Thymidylate synthase (Tyms) in Cricetulus griseus

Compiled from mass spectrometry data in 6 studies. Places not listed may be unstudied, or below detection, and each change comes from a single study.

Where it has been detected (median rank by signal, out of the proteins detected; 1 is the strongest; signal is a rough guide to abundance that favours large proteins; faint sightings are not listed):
  CHO cells [no. 130 of 1100 (1 study)]
  CHO-K1 cells [no. 530 of 3000 (5 studies, 170 to 970)]
  CHO-K1GS cells [no. 2100 of 4700 (1 study)]